**Zea mays LOC103634611 – Phosphoglycerate mutase (2,3-diphosphoglycerate-independent) [A0A1D6K1T6]**

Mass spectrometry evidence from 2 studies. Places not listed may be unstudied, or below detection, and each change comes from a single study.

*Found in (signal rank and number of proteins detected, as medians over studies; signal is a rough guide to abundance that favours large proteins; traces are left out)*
- root | #1500 of 5200 (1 study)

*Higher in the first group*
- leaves of popcorn maize seedlings of the osmotic-tolerant inbred line 1824-2; PEG osmotic stress vs control in tolerant line: quantified only in Tolerant PEG (n=3)
- leaves of popcorn maize seedlings of the osmotic-sensitive inbred line 1877-3; PEG osmotic stress vs control in sensitive line: quantified only in Sensitive PEG (n=3)
- roots of greenhouse-grown maize plants inoculated with Andropogon virginicus soil rhizobiota; drought (40% field capacity) vs ambient moisture (80% field capacity), both with autoclaved inoculum: 2.1× (n=3)

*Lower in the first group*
- roots of greenhouse-grown maize plants inoculated with Andropogon virginicus soil rhizobiota; live vs autoclaved Andropogon inoculum, both under ambient moisture: 8.6× (n=3)